== BT_2142 (Mce/MlaD domain-containing protein) in Bacteroides thetaiotaomicron ==

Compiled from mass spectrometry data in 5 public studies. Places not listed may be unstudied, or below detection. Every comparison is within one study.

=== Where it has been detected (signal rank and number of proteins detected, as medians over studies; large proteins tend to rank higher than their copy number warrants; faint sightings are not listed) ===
* cultured cells: #860 of 1900 (4 studies, 720 to 1000)
* cultured cells (Bacteroides thetaiotaomicron with Agathobacter rectalis): #1100 of 2000 (1 study)

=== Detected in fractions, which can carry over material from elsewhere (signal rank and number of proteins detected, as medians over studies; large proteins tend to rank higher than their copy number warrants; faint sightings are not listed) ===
* cultured cells, membranes: #200 of 3200 (1 study)